Proteins co-purifying with NLS-truncated human SFPQ in arsenite-stressed mouse N2A cells

Deleting the nuclear localisation signal of SFPQ (ΔNLS) shifts the protein to the cytoplasm without changing its C terminus. It serves as a comparison for the natural cytoplasmic isoform altSFPQ. HA-tagged ΔNLS human SFPQ was expressed in mouse N2A neuroblastoma cells, the cells were stressed with sodium arsenite, and the immunoprecipitate was compared with a stressed empty-vector control.

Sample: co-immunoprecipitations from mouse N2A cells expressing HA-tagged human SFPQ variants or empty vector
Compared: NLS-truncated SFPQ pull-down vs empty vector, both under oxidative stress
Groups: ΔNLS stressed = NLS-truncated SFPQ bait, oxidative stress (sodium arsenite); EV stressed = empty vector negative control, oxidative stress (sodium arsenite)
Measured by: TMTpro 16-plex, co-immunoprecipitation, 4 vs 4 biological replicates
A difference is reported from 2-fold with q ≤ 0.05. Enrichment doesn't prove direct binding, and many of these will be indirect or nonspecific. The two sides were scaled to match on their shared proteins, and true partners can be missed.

Of 3139 proteins tested, 125 were enriched.

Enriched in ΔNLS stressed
Rbmx – RNA-binding motif protein, X chromosome [Q9WV02]; 13-fold
Sfpq – Splicing factor, proline- and glutamine-rich [Q8VIJ6]; 7-fold
Pspc1 – Paraspeckle component 1 [Q8R326]; 6.9-fold
Nono – Non-POU domain-containing octamer-binding protein [Q99K48]; 5.5-fold
Eif2ak2 – Interferon-induced, double-stranded RNA-activated protein kinase [Q03963]; 5.3-fold
Fus – RNA-binding protein FUS [P56959]; 5.2-fold
Ybx1 – Y-box-binding protein 1 [P62960]; 4.9-fold
Ilf3 – Interleukin enhancer-binding factor 3 [Q9Z1X4]; 4.8-fold
Mov10 – Putative helicase MOV-10 [P23249]; 4.8-fold
Klhl12 – Kelch-like protein 12 [Q8BZM0]; 4.5-fold
Hnrnpdl – Heterogeneous nuclear ribonucleoprotein D-like [Q9Z130]; 4.5-fold
Fubp1 – Far upstream element-binding protein 1 [Q91WJ8]; 4.5-fold
Pum2 – Pumilio homolog 2 [Q80U58]; 4.5-fold
Elavl3 – ELAV-like protein 3 [Q60900]; 4.4-fold
Caprin1 – Caprin-1 [Q60865]; 4.4-fold
Rbmxl1 – RNA binding motif protein, X-linked-like-1 [Q91VM5]; 4.2-fold
G3bp2 – Ras GTPase-activating protein-binding protein 2 [P97379]; 4.2-fold
Pabpc1 – Polyadenylate-binding protein 1 [P29341]; 4.1-fold
Elavl4 – ELAV-like protein 4 [Q61701]; 4-fold
Usp10 – Ubiquitin carboxyl-terminal hydrolase 10 [P52479]; 4-fold
Rbm14 – RNA-binding protein 14 [Q8C2Q3]; 3.8-fold
Matr3 – Matrin-3 [Q8K310]; 3.8-fold
Larp1 – La-related protein 1 [Q6ZQ58]; 3.7-fold
Lsm12 – Protein LSM12 [Q9D0R8]; 3.6-fold
Zbp1 – Z-DNA-binding protein 1 [Q9QY24]; 3.6-fold
Tnrc6a – Trinucleotide repeat-containing gene 6A protein [Q3UHK8]; 3.6-fold
Syncrip – Heterogeneous nuclear ribonucleoprotein Q [Q7TMK9]; 3.6-fold
Apobec3 – DNA dC->dU-editing enzyme APOBEC-3 [Q99J72]; 3.5-fold
FAM120A – Constitutive coactivator of PPAR-gamma-like protein 1 [Q6A0A9]; 3.5-fold
Raly – RNA-binding protein Raly [Q64012]; 3.4-fold
Ilf2 – Interleukin enhancer-binding factor 2 [Q9CXY6]; 3.4-fold
Fam98a – Protein FAM98A [Q3TJZ6]; 3.4-fold
Elavl1 – ELAV-like protein 1 [P70372]; 3.3-fold
Purb – Transcriptional regulator protein Pur-beta [O35295]; 3.3-fold
Dhx30 – ATP-dependent RNA helicase DHX30 [Q99PU8]; 3.3-fold
Ncbp2 – Nuclear cap-binding protein subunit 2 [Q9CQ49]; 3.3-fold
Ptbp3 – Polypyrimidine tract-binding protein 3 [Q8BHD7]; 3.2-fold
Hnrnpab – Heterogeneous nuclear ribonucleoprotein A/B [Q99020]; 3.2-fold
Hnrnpc – Heterogeneous nuclear ribonucleoproteins C1/C2 [Q9Z204]; 3.1-fold
Paip2 – Polyadenylate-binding protein-interacting protein 2 [Q9D6V8]; 3.1-fold
Atxn2 – Ataxin-2 [O70305]; 3.1-fold
Atxn2l – Ataxin-2-like protein [Q7TQH0]; 3.1-fold
Casc3 – Protein CASC3 [Q8K3W3]; 3.1-fold
Dhx9 – ATP-dependent RNA helicase A [O70133]; 3.1-fold
Rbms2 – RNA-binding motif, single-stranded-interacting protein 2 [Q8VC70]; 3.1-fold
Tnrc6c – Trinucleotide repeat-containing gene 6C protein [Q3UHC0]; 3-fold
Stau2 – Double-stranded RNA-binding protein Staufen homolog 2 [Q8CJ67]; 3-fold
G3bp1 – Ras GTPase-activating protein-binding protein 1 [P97855]; 3-fold
Igf2bp3 – Insulin-like growth factor 2 mRNA-binding protein 3 [Q9CPN8]; 3-fold
Fam120c – Constitutive coactivator of PPAR-gamma-like protein 2 [Q8C3F2]; 3-fold
Khdrbs1 – KH domain-containing, RNA-binding, signal transduction-associated protein 1 [Q60749]; 3-fold
Paip1 – Polyadenylate-binding protein-interacting protein 1 [Q8VE62]; 2.9-fold
Eif4g1 – Eukaryotic translation initiation factor 4 gamma 1 [Q6NZJ6]; 2.9-fold
Pura – Transcriptional activator protein Pur-alpha [P42669]; 2.9-fold
Hnrnpa3 – Heterogeneous nuclear ribonucleoprotein A3 [Q8BG05]; 2.9-fold
Ngrn – Neugrin [Q99KS2]; 2.9-fold
Helz2 – 3'-5' exoribonuclease HELZ2 [E9QAM5]; 2.9-fold
Znf385a – Zinc finger protein 385A [Q8VD12]; 2.8-fold
Helz – Probable helicase with zinc finger domain [Q6DFV5]; 2.8-fold
Ythdf2 – YTH domain-containing family protein 2 [Q91YT7]; 2.8-fold
Ybx3 – Y-box-binding protein 3 [Q9JKB3]; 2.8-fold
Strbp – Spermatid perinuclear RNA-binding protein [Q91WM1]; 2.8-fold
Fmr1 – Fragile X messenger ribonucleoprotein 1 [P35922]; 2.7-fold
Hnrnpm – Heterogeneous nuclear ribonucleoprotein M [Q9D0E1]; 2.7-fold
Msi1 – RNA-binding protein Musashi homolog 1 [Q61474]; 2.7-fold
Prrc2c – Protein PRRC2C [Q3TLH4]; 2.7-fold
Hnrnpd – Heterogeneous nuclear ribonucleoprotein D0 [Q60668]; 2.6-fold
Ptbp1 – Polypyrimidine tract-binding protein 1 [P17225]; 2.6-fold
Mrps18b – Small ribosomal subunit protein mS40 [Q99N84]; 2.6-fold
Hnrnpa2b1 – Heterogeneous nuclear ribonucleoproteins A2/B1 [O88569]; 2.6-fold
Phax – Phosphorylated adapter RNA export protein [Q9JJT9]; 2.6-fold
Tnrc6b – Trinucleotide repeat-containing gene 6B protein [Q8BKI2]; 2.6-fold
Tial1 – Nucleolysin TIAR [P70318]; 2.6-fold
Pum1 – Pumilio homolog 1 [Q80U78]; 2.6-fold
Ago2 – Protein argonaute-2 [Q8CJG0]; 2.5-fold
Rbpms – RNA-binding protein with multiple splicing [Q9WVB0]; 2.5-fold
Larp4b – La-related protein 4B [Q6A0A2]; 2.5-fold
Eif4g3 – Eukaryotic translation initiation factor 4 gamma 3 [Q80XI3]; 2.5-fold
Ncbp3 – Nuclear cap-binding protein subunit 3 [Q8BZR9]; 2.5-fold
Ylpm1 – YLP motif-containing protein 1 [Q9R0I7]; 2.5-fold
Cpeb4 – Cytoplasmic polyadenylation element-binding protein 4 [Q7TN98]; 2.5-fold
Tdrd3 – Tudor domain-containing protein 3 [Q91W18]; 2.4-fold
Ccar2 – Cell cycle and apoptosis regulator protein 2 [Q8VDP4]; 2.4-fold
Rbm8a – RNA-binding protein 8A [Q9CWZ3]; 2.4-fold
Tarbp2 – RISC-loading complex subunit TARBP2 [P97473]; 2.4-fold
Hnrnph1 – Heterogeneous nuclear ribonucleoprotein H [O35737]; 2.4-fold
Ncbp1 – Nuclear cap-binding protein subunit 1 [Q3UYV9]; 2.4-fold
Pcbp3 – Poly(rC)-binding protein 3 [P57722]; 2.4-fold
Alg13 – UDP-N-acetylglucosamine transferase subunit ALG13 [Q9D8C3]; 2.4-fold
Znf326 – DBIRD complex subunit ZNF326 [O88291]; 2.4-fold
Fxr2 – RNA-binding protein FXR2 [Q9WVR4]; 2.4-fold
Znfx1 – NFX1-type zinc finger-containing protein 1 [Q8R151]; 2.4-fold
Ubap2l – Ubiquitin-associated protein 2-like [Q80X50]; 2.3-fold
Ewsr1 – RNA-binding protein EWS [Q61545]; 2.3-fold
Rbms1 – RNA-binding motif, single-stranded-interacting protein 1 [Q91W59]; 2.3-fold
Eif4e – Eukaryotic translation initiation factor 4E [P63073]; 2.3-fold
Pabpn1 – Polyadenylate-binding protein 2 [Q8CCS6]; 2.3-fold
Dhx36 – ATP-dependent DNA/RNA helicase DHX36 [Q8VHK9]; 2.3-fold
Otud4 – OTU domain-containing protein 4 [B2RRE7]; 2.3-fold
Fxr1 – RNA-binding protein FXR1 [Q61584]; 2.3-fold
Hnrnpul1 – Heterogeneous nuclear ribonucleoprotein U-like protein 1 [Q8VDM6]; 2.3-fold
Mcrip2 – MAPK regulated corepressor interacting protein 2 [Q9CQB2]; 2.3-fold
Maged1 – Melanoma-associated antigen D1 [Q9QYH6]; 2.2-fold
Prrc2a – Protein PRRC2A [Q7TSC1]; 2.2-fold
R3hdm2 – R3H domain-containing protein 2 [Q80TM6]; 2.2-fold
Mia3 – Transport and Golgi organization protein 1 homolog [Q8BI84]; 2.2-fold
Mkrn3 – E3 ubiquitin-protein ligase makorin-3 [Q60764]; 2.2-fold
Hnrnpf – Heterogeneous nuclear ribonucleoprotein F [Q9Z2X1]; 2.2-fold
Mrps26 – Small ribosomal subunit protein mS26 [Q80ZS3]; 2.2-fold
Gemin5 – Gem-associated protein 5 [Q8BX17]; 2.2-fold
Pnpt1 – Polyribonucleotide nucleotidyltransferase 1, mitochondrial [Q8K1R3]; 2.2-fold
Dhx57 – Putative ATP-dependent RNA helicase DHX57 [Q6P5D3]; 2.1-fold
Rbfox2 – RNA binding protein fox-1 homolog 2 [Q8BP71]; 2.1-fold
Nufip2 – FMR1-interacting protein NUFIP2 [Q5F2E7]; 2.1-fold
Hnrnpu – Heterogeneous nuclear ribonucleoprotein U [Q8VEK3]; 2.1-fold
Stau1 – Double-stranded RNA-binding protein Staufen homolog 1 [Q9Z108]; 2.1-fold
Oasl1 – 2'-5'-oligoadenylate synthase-like protein 1 [Q8VI94]; 2.1-fold
Samd4b – Protein Smaug homolog 2 [Q80XS6]; 2.1-fold
Rc3h1 – Roquin-1 [Q4VGL6]; 2.1-fold
Maco1 – Macoilin [Q7TQE6]; 2-fold
Ncoa5 – Nuclear receptor coactivator 5 [Q91W39]; 2-fold
Pym1 – Partner of Y14 and mago [Q8CHP5]; 2-fold
Hnrnpa1 – Heterogeneous nuclear ribonucleoprotein A1 [P49312]; 2-fold
Elavl2 – ELAV-like protein 2 [Q60899]; 2-fold
Zcchc2 – Zinc finger CCHC domain-containing protein 2 [Q69ZB8]; 2-fold

Enriched partners include the paraspeckle proteins Pspc1 and Nono and the stress granule-associated proteins G3bp2, Usp10, Caprin1, Pabpc1 and Atxn2l. RBMX is the top enriched protein under stress.